Bos taurus Complement component C9 (C9) [Q3MHN2]

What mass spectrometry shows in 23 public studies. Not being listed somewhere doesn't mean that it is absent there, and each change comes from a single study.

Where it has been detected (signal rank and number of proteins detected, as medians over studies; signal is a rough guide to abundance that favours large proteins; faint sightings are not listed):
  long bone	#11 of 90 (1 study)
  blood serum	#49 of 400 (1 study)
  blood plasma	#64 of 220 (2 studies, 56 to 71)
  milk (Bos mutus with Bos taurus)	#120 of 410 (1 study)
  cottage cheese (microbial community with Bos taurus)	#170 of 700 (1 study)
  milk	#140 of 410 (1 study)
  submandibular gland	#420 of 3100 (1 study)
  vitreous humor	#300 of 1200 (1 study)
  kefir (microbial community with Bos taurus)	#210 of 390 (1 study)
  corpus luteum	#490 of 1700 (1 study)
  yogurt (microbial community with Bos taurus)	#320 of 580 (1 study)
  Brie cheese (microbial community with Bos taurus)	#600 of 1400 (1 study)
  cumulus cells	#800 of 2100 (1 study)
  kidney	#1300 of 5200 (1 study)
  testis	#1200 of 4400 (1 study)
  embryo	#780 of 1700 (1 study)
  anterior pituitary	#1800 of 3800 (1 study)
  arcuate nucleus	#2000 of 4300 (1 study)
  rumen epithelium	#1900 of 3000 (1 study)

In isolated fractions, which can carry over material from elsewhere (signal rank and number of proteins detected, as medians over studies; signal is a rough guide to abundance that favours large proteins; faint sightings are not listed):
  bone, guanidine HCl extract	#27 of 620 (1 study)
  bone, hydroxylamine extract of residue	#28 of 290 (1 study)
  bone, hydroxylamine extract	#36 of 410 (1 study)
  fetal bovine serum, small extracellular vesicles	#58 of 800 (1 study)
  blood serum, filter-retained particles	#97 of 1100 (1 study)
  vitreous humor, extracellular vesicles	#120 of 970 (1 study)
  infant formula, extracellular vesicles	#130 of 480 (1 study)
  ovarian medulla, decellularized extracellular matrix	#330 of 2200 (1 study)
  uterine fluid, extracellular vesicles	#370 of 2100 (1 study)
  ovarian cortex, decellularized extracellular matrix	#440 of 1900 (1 study)
  endometrium, decellularized extracellular matrix	#480 of 1900 (1 study)
  heart, mitochondria	#720 of 3500 (1 study)

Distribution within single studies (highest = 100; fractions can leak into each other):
  ovarian medulla decellularized extracellular matrix 100, ovarian cortex decellularized extracellular matrix 62, endometrium decellularized extracellular matrix 61, oviduct decellularized extracellular matrix 33

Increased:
  corpus luteum of German Fleckvieh dairy cows | pregnancy month >7 vs month 1-2 | 1.5-fold (n=8)

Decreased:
  corpus luteum of German Fleckvieh dairy cows | estrous cycle day 8-12 vs day 5-7 | 1.8-fold (n=8)

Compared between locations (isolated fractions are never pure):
  Bos taurus decellularized extracellular matrix | endometrium vs oviduct | 1.6-fold higher (n=10)
  Bos taurus decellularized extracellular matrix | ovarian cortex vs ovarian medulla | 1.6-fold lower (n=10)